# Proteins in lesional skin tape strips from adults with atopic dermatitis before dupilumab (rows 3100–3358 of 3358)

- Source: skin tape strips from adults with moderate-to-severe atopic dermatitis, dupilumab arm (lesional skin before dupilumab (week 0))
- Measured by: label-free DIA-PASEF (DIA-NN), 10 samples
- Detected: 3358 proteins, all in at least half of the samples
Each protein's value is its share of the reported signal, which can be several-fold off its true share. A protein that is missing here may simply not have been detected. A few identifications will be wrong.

| gene | protein | share (ppm) |
| --- | --- | --- |
| UBE2Z | Ubiquitin-conjugating enzyme E2 Z | 8.1 |
| COG4 | Conserved oligomeric Golgi complex subunit 4 | 8.1 |
| GPD1L | Glycerol-3-phosphate dehydrogenase 1-like protein | 8.1 |
| BCCIP | BRCA2 and CDKN1A-interacting protein | 8.1 |
| PPFIA3 | Liprin-alpha-3 | 8.1 |
| PHKG2 | Phosphorylase b kinase gamma catalytic chain, liver/testis isoform | 8.1 |
| CDK2 | Cyclin-dependent kinase 2 | 8 |
| STAU1 | Double-stranded RNA-binding protein Staufen homolog 1 | 8 |
| VPS41 | Vacuolar protein sorting-associated protein 41 homolog | 8 |
| HBS1L | HBS1-like protein | 8 |
| ENO2 | Gamma-enolase | 7.9 |
| CLIC2 | Chloride intracellular channel protein 2 | 7.9 |
| TRAPPC9 | Trafficking protein particle complex subunit 9 | 7.9 |
| DNAJC13 | DnaJ homolog subfamily C member 13 | 7.9 |
| COMMD9 | COMM domain-containing protein 9 | 7.9 |
| UBTD1 | Ubiquitin domain-containing protein 1 | 7.9 |
| CNOT10 | CCR4-NOT transcription complex subunit 10 | 7.9 |
| CTTNBP2NL | CTTNBP2 N-terminal-like protein | 7.8 |
| UQCRH | Cytochrome b-c1 complex subunit 6, mitochondrial | 7.8 |
| INTS11 | Integrator complex subunit 11 | 7.8 |
| ARRB1 | Beta-arrestin-1 | 7.7 |
| PLCG2 | 1-phosphatidylinositol 4,5-bisphosphate phosphodiesterase gamma-2 | 7.7 |
| RBM17 | Splicing factor 45 | 7.7 |
| COG2 | Conserved oligomeric Golgi complex subunit 2 | 7.7 |
| MCU | Calcium uniporter protein, mitochondrial | 7.7 |
| ZYX | Zyxin | 7.7 |
| PTPRJ | Receptor-type tyrosine-protein phosphatase eta | 7.7 |
| PDCD5 | Programmed cell death protein 5 | 7.6 |
| RANBP3 | Ran-binding protein 3 | 7.6 |
| EHF | ETS homologous factor | 7.6 |
| CST4 | Cystatin-S | 7.6 |
| HEATR1 | HEAT repeat-containing protein 1 | 7.6 |
| TNFAIP2 | Tumor necrosis factor alpha-induced protein 2 | 7.5 |
| COTL1 | Coactosin-like protein | 7.5 |
| ATG2B | Autophagy-related protein 2 homolog B | 7.5 |
| DARS2 | Aspartate--tRNA ligase, mitochondrial | 7.5 |
| AARSD1 | Alanyl-tRNA editing protein Aarsd1 | 7.5 |
| CALB2 | Calretinin | 7.5 |
| IGKV2-29 | Immunoglobulin kappa variable 2-29 | 7.5 |
| EIF2B2 | Translation initiation factor eIF2B subunit beta | 7.5 |
| SECISBP2L | Selenocysteine insertion sequence-binding protein 2-like | 7.4 |
| TBL3 | Transducin beta-like protein 3 | 7.4 |
| SLC33A1 | Acetyl-coenzyme A transporter 1 | 7.4 |
| ILK | Scaffold protein ILK | 7.4 |
| FOSL2 | Fos-related antigen 2 | 7.4 |
| NOL3 | Nucleolar protein 3 | 7.3 |
| COL17A1 | Collagen alpha-1(XVII) chain | 7.3 |
| CNPY2 | Protein canopy homolog 2 | 7.3 |
| MASP1 | Mannan-binding lectin serine protease 1 | 7.3 |
| SERPINA5 | Plasma serine protease inhibitor | 7.3 |
| NASP | Nuclear autoantigenic sperm protein | 7.2 |
| NAT10 | RNA cytidine acetyltransferase | 7.2 |
| STX6 | Syntaxin-6 | 7.2 |
| VCAN | Versican core protein | 7.2 |
| ASNS | Asparagine synthetase [glutamine-hydrolyzing] | 7.2 |
| PTER | N-acetyltaurine hydrolase | 7.1 |
| OAS1 | 2'-5'-oligoadenylate synthase 1 | 7.1 |
| TGFBI | Transforming growth factor-beta-induced protein ig-h3 | 7.1 |
| DCTD | Deoxycytidylate deaminase | 7.1 |
| SCAMP1 | Secretory carrier-associated membrane protein 1 | 7.1 |
| RAB12 | Ras-related protein Rab-12 | 7.1 |
| ADAM10 | Disintegrin and metalloproteinase domain-containing protein 10 | 7.1 |
| HSPG2 | Basement membrane-specific heparan sulfate proteoglycan core protein | 7.1 |
| WDR45B | WD repeat domain phosphoinositide-interacting protein 3 | 7.1 |
| PPIL3 | Peptidyl-prolyl cis-trans isomerase-like 3 | 7.1 |
| SMG8 | Nonsense-mediated mRNA decay factor SMG8 | 7 |
| OSBPL6 | Oxysterol-binding protein-related protein 6 | 7 |
| GOLPH3 | Golgi phosphoprotein 3 | 7 |
| DOHH | Deoxyhypusine hydroxylase | 7 |
| CLIC4 | Chloride intracellular channel protein 4 | 7 |
| PSG9/PSG6 | Pregnancy-specific beta-1-glycoprotein 9 | 7 |
| PUDP | Pseudouridine-5'-phosphatase | 7 |
| FAM83C | Protein FAM83C | 7 |
| LACTB2 | Endoribonuclease LACTB2 | 7 |
| FBXO38 | F-box only protein 38 | 6.9 |
| KPNA2 | Importin subunit alpha-1 | 6.9 |
| SLC27A3 | Long-chain fatty acid transport protein 3 | 6.9 |
| OCIAD1 | OCIA domain-containing protein 1 | 6.9 |
| EIF4E2 | Eukaryotic translation initiation factor 4E type 2 | 6.9 |
| FRYL | Protein furry homolog-like | 6.9 |
| GRAMD2B | GRAM domain-containing protein 2B | 6.9 |
| SGK1 | Serine/threonine-protein kinase Sgk1 | 6.9 |
| NAA30 | N-alpha-acetyltransferase 30 | 6.8 |
| IGLV8-61 | Immunoglobulin lambda variable 8-61 | 6.8 |
| DCTPP1 | dCTP pyrophosphatase 1 | 6.8 |
| FLOT2 | Flotillin-2 | 6.8 |
| SETD3 | Actin-histidine N-methyltransferase | 6.8 |
| WASHC3 | WASH complex subunit 3 | 6.8 |
| THBS1 | Thrombospondin-1 | 6.8 |
| QNG1 | Queuosine 5'-phosphate N-glycosylase/hydrolase | 6.7 |
| PIGK | GPI-anchor transamidase | 6.7 |
| F11 | Coagulation factor XI | 6.7 |
| ARMH3 | Armadillo-like helical domain-containing protein 3 | 6.7 |
| PDLIM4 | PDZ and LIM domain protein 4 | 6.7 |
| XIAP | E3 ubiquitin-protein ligase XIAP | 6.7 |
| THUMPD1 | THUMP domain-containing protein 1 | 6.7 |
| PZP | Pregnancy zone protein | 6.6 |
| DPH1 | 2-(3-amino-3-carboxypropyl)histidine synthase subunit 1 | 6.6 |
| OCIAD2 | OCIA domain-containing protein 2 | 6.6 |
| HIBADH | 3-hydroxyisobutyrate dehydrogenase, mitochondrial | 6.6 |
| HMGCL | Hydroxymethylglutaryl-CoA lyase, mitochondrial | 6.6 |
| ACIN1 | Apoptotic chromatin condensation inducer in the nucleus | 6.6 |
| PPID | Peptidyl-prolyl cis-trans isomerase D | 6.6 |
| AMPD2 | AMP deaminase 2 | 6.6 |
| SLC28A3 | Solute carrier family 28 member 3 | 6.5 |
| FAM114A2 | Protein FAM114A2 | 6.5 |
| HRNR | Hornerin | 6.5 |
| USP3 | Ubiquitin carboxyl-terminal hydrolase 3 | 6.4 |
| SUCLA2 | Succinate--CoA ligase [ADP-forming] subunit beta, mitochondrial | 6.4 |
| ADO | 2-aminoethanethiol dioxygenase | 6.4 |
| RMDN1 | Regulator of microtubule dynamics protein 1 | 6.4 |
| TTC22 | Tetratricopeptide repeat protein 22 | 6.4 |
| AP4B1 | AP-4 complex subunit beta-1 | 6.4 |
| YME1L1 | ATP-dependent zinc metalloprotease YME1L1 | 6.4 |
| MYO5A | Unconventional myosin-Va | 6.4 |
| NEK9 | Serine/threonine-protein kinase Nek9 | 6.3 |
| IFIH1 | Interferon-induced helicase C domain-containing protein 1 | 6.3 |
| FTH1 | Ferritin heavy chain | 6.3 |
| EXOSC10 | Exosome complex component 10 | 6.2 |
| ATP1B3 | Sodium/potassium-transporting ATPase subunit beta-3 | 6.2 |
| EIF2AK2 | Interferon-induced, double-stranded RNA-activated protein kinase | 6.2 |
| PPM1L | Protein phosphatase 1L | 6.2 |
| UBA7 | Ubiquitin-like modifier-activating enzyme 7 | 6.1 |
| MPI | Mannose-6-phosphate isomerase | 6.1 |
| TNFAIP8 | Tumor necrosis factor alpha-induced protein 8 | 6.1 |
| SUPT6H | Transcription elongation factor SPT6 | 6.1 |
| DNAJB2 | DnaJ homolog subfamily B member 2 | 6.1 |
| STRN4 | Striatin-4 | 6.1 |
| SCIN | Scinderin | 6 |
| ABCG1 | ATP-binding cassette sub-family G member 1 | 6 |
| CUL4B | Cullin-4B | 6 |
| CASP8 | Caspase-8 | 6 |
| FZD1 | Frizzled-1 | 6 |
| DUT | Deoxyuridine 5'-triphosphate nucleotidohydrolase, mitochondrial | 5.9 |
| SHBG | Sex hormone-binding globulin | 5.9 |
| GALE | UDP-glucose 4-epimerase | 5.9 |
| FAM98C | Protein FAM98C | 5.9 |
| DOCK2 | Dedicator of cytokinesis protein 2 | 5.9 |
| PNPT1 | Polyribonucleotide nucleotidyltransferase 1, mitochondrial | 5.9 |
| TXLNA | Alpha-taxilin | 5.9 |
| GID8 | Glucose-induced degradation protein 8 homolog | 5.9 |
| PSTPIP2 | Proline-serine-threonine phosphatase-interacting protein 2 | 5.8 |
| SMARCB1 | SWI/SNF-related matrix-associated actin-dependent regulator of chromatin subfamily B member 1 | 5.8 |
| CPT1A | Carnitine O-palmitoyltransferase 1, liver isoform | 5.8 |
| ASMTL | Probable bifunctional dTTP/UTP pyrophosphatase/methyltransferase protein | 5.8 |
| SHOC2 | Leucine-rich repeat protein SHOC-2 | 5.8 |
| MLST8 | Target of rapamycin complex subunit LST8 | 5.7 |
| LRRC8E | Volume-regulated anion channel subunit LRRC8E | 5.7 |
| GLB1L3 | Beta-galactosidase-1-like protein 3 | 5.7 |
| ABHD16A | Phosphatidylserine lipase ABHD16A | 5.7 |
| KRT83 | Keratin, type II cuticular Hb3 | 5.7 |
| LLGL1 | Lethal(2) giant larvae protein homolog 1 | 5.7 |
| SNX12 | Sorting nexin-12 | 5.6 |
| CC2D1B | Coiled-coil and C2 domain-containing protein 1B | 5.6 |
| GALNT3 | Polypeptide N-acetylgalactosaminyltransferase 3 | 5.6 |
| STK39 | STE20/SPS1-related proline-alanine-rich protein kinase | 5.6 |
| PUS1 | Pseudouridylate synthase 1 homolog | 5.6 |
| CIRBP | Cold-inducible RNA-binding protein | 5.5 |
| BCR | Breakpoint cluster region protein | 5.5 |
| GRHL1 | Grainyhead-like protein 1 homolog | 5.4 |
| PDS5B | Sister chromatid cohesion protein PDS5 homolog B | 5.4 |
| CSTF3 | Cleavage stimulation factor subunit 3 | 5.4 |
| FKBP15 | FK506-binding protein 15 | 5.4 |
| TRIP4 | Activating signal cointegrator 1 | 5.4 |
| CCN3 | CCN family member 3 | 5.3 |
| CORO2A | Coronin-2A | 5.3 |
| PPIP5K2 | Inositol hexakisphosphate and diphosphoinositol-pentakisphosphate kinase 2 | 5.3 |
| PPWD1 | Peptidylprolyl isomerase domain and WD repeat-containing protein 1 | 5.2 |
| NXF1 | Nuclear RNA export factor 1 | 5.2 |
| ACOT8 | Acyl-coenzyme A thioesterase 8 | 5.2 |
| MFSD6 | Major facilitator superfamily domain-containing protein 6 | 5.1 |
| RAPGEF4 | Rap guanine nucleotide exchange factor 4 | 5.1 |
| PWP1 | Periodic tryptophan protein 1 homolog | 5.1 |
| NOSIP | Nitric oxide synthase-interacting protein | 5.1 |
| RHOT2 | Mitochondrial Rho GTPase 2 | 5.1 |
| PITRM1 | Presequence protease, mitochondrial | 5.1 |
| HERC6 | Probable E3 ubiquitin-protein ligase HERC6 | 5.1 |
| SMARCD2 | SWI/SNF-related matrix-associated actin-dependent regulator of chromatin subfamily D member 2 | 5 |
| KIF2A | Kinesin-like protein KIF2A | 5 |
| BCL10 | B-cell lymphoma/leukemia 10 | 5 |
| MIOS | GATOR2 complex protein MIOS | 5 |
| DNAAF5 | Dynein axonemal assembly factor 5 | 5 |
| NLRC4 | NLR family CARD domain-containing protein 4 | 5 |
| CES1 | Liver carboxylesterase 1 | 5 |
| GMIP | GEM-interacting protein | 4.9 |
| GFM1 | Elongation factor G, mitochondrial | 4.9 |
| AP5B1 | AP-5 complex subunit beta-1 | 4.8 |
| CNOT7 | CCR4-NOT transcription complex subunit 7 | 4.8 |
| ALDH5A1 | Succinate-semialdehyde dehydrogenase, mitochondrial | 4.8 |
| USP8 | Ubiquitin carboxyl-terminal hydrolase 8 | 4.8 |
| COX20 | Cytochrome c oxidase assembly protein COX20, mitochondrial | 4.8 |
| SLAIN2 | SLAIN motif-containing protein 2 | 4.7 |
| PLXDC2 | Plexin domain-containing protein 2 | 4.7 |
| COL6A2 | Collagen alpha-2(VI) chain | 4.6 |
| UBAC2 | Ubiquitin-associated domain-containing protein 2 | 4.6 |
| PIK3C2B | Phosphatidylinositol 4-phosphate 3-kinase C2 domain-containing subunit beta | 4.6 |
| SEC14L1 | SEC14-like protein 1 | 4.6 |
| PIGS | GPI-anchor transamidase component PIGS | 4.5 |
| TEP1 | Telomerase protein component 1 | 4.5 |
| ANP32E | Acidic leucine-rich nuclear phosphoprotein 32 family member E | 4.5 |
| VWF | von Willebrand factor | 4.5 |
| PLSCR1 | Phospholipid scramblase 1 | 4.5 |
| ITFG1 | T-cell immunomodulatory protein | 4.5 |
| IREB2 | Iron-responsive element-binding protein 2 | 4.5 |
| MORC3 | MORC family CW-type zinc finger protein 3 | 4.4 |
| COG1 | Conserved oligomeric Golgi complex subunit 1 | 4.4 |
| UBASH3B | Ubiquitin-associated and SH3 domain-containing protein B | 4.4 |
| KDM5C | Lysine-specific demethylase 5C | 4.3 |
| CYBA | Cytochrome b-245 light chain | 4.3 |
| EHD2 | EH domain-containing protein 2 | 4.3 |
| AKT1S1 | Proline-rich AKT1 substrate 1 | 4.3 |
| PWP2 | Periodic tryptophan protein 2 homolog | 4.2 |
| PHYHD1 | Phytanoyl-CoA dioxygenase domain-containing protein 1 | 4.2 |
| MRPL43 | Large ribosomal subunit protein mL43 | 4.2 |
| WDR12 | Ribosome biogenesis protein WDR12 | 4.2 |
| NAV3 | Neuron navigator 3 | 4.2 |
| UNC13D | Protein unc-13 homolog D | 4 |
| APOOL | MICOS complex subunit MIC27 | 4 |
| UNC13B | Protein unc-13 homolog B | 4 |
| ITGAX | Integrin alpha-X | 4 |
| RDX | Radixin | 3.9 |
| MYO1F | Unconventional myosin-If | 3.9 |
| SULT1A2 | Sulfotransferase 1A2 | 3.9 |
| ITGAV | Integrin alpha-V | 3.8 |
| CEMIP | Cell migration-inducing and hyaluronan-binding protein | 3.8 |
| NOTCH2 | Neurogenic locus notch homolog protein 2 | 3.8 |
| NDST1 | Bifunctional heparan sulfate N-deacetylase/N-sulfotransferase 1 | 3.8 |
| MPP1 | 55 kDa erythrocyte membrane protein | 3.7 |
| DCAF8 | DDB1- and CUL4-associated factor 8 | 3.7 |
| TPD52L1 | Tumor protein D53 | 3.6 |
| CHMP4A | Charged multivesicular body protein 4a | 3.6 |
| PON2 | Serum paraoxonase/arylesterase 2 | 3.6 |
| CUL4A | Cullin-4A | 3.6 |
| SNX4 | Sorting nexin-4 | 3.6 |
| TARBP1 | tRNA (guanosine(18)-2'-O)-methyltransferase TARBP1 | 3.6 |
| NCKAP1L | Nck-associated protein 1-like | 3.5 |
| CHID1 | Chitinase domain-containing protein 1 | 3.5 |
| ARMC6 | Armadillo repeat-containing protein 6 | 3.4 |
| SQSTM1 | Sequestosome-1 | 3.4 |
| PLAT | Tissue-type plasminogen activator | 3.4 |
| SLC35E1 | Solute carrier family 35 member E1 | 3.4 |
| IQGAP2 | Ras GTPase-activating-like protein IQGAP2 | 3.3 |
| UBQLN2 | Ubiquilin-2 | 3.3 |
| TRIM5 | Tripartite motif-containing protein 5 | 3.2 |
| TMPRSS11D | Transmembrane protease serine 11D | 3.2 |
| MAPRE2 | Microtubule-associated protein RP/EB family member 2 | 3.1 |
| OPA1 | Dynamin-like GTPase OPA1, mitochondrial | 3.1 |
| LZIC | Protein LZIC | 3 |
| NUDT19 | Acyl-coenzyme A diphosphatase NUDT19 | 3 |
| APOBR | Apolipoprotein B receptor | 2.9 |
| VPS50 | Syndetin | 2.7 |
| ALDH18A1 | Delta-1-pyrroline-5-carboxylate synthase | 2.7 |
| RASA1 | Ras GTPase-activating protein 1 | 2.7 |
| IKBKG | NF-kappa-B essential modulator | 2.6 |
| CAV2 | Caveolin-2 | 2.6 |
| BCAS2 | Pre-mRNA-splicing factor SPF27 | 2.4 |
| GATD3 | Glutamine amidotransferase-like class 1 domain-containing protein 3, mitochondrial | 2.3 |
| FUT3/FUT6/FUT5 | 3-galactosyl-N-acetylglucosaminide 4-alpha-L-fucosyltransferase FUT3 | 2.1 |
| PMPCB | Mitochondrial-processing peptidase subunit beta | 1.7 |